# Oryza sativa Os05g0222200 protein (OSJNBb0043H23.11)

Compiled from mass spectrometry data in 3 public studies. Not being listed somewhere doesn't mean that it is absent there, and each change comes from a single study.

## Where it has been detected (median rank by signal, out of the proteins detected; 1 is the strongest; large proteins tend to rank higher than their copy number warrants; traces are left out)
  shoot: #2300 of 4300 (1 study)
  shoot (Oryza sativa with Rhizoctonia solani): #2400 of 4300 (1 study)
  leaf: #3700 of 6200 (1 study)

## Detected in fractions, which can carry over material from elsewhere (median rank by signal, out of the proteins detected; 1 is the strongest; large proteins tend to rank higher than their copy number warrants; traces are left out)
  etiolated seedling, plasma membrane: #100 of 1500 (1 study)
  leaf, plasma membrane: #230 of 2000 (1 study)
  leaf sheath, plasma membrane: #240 of 1900 (1 study)
  shoot, extracellular vesicles: #810 of 3900 (1 study)
  shoot, extracellular vesicles (Oryza sativa with Rhizoctonia solani): #880 of 3300 (1 study)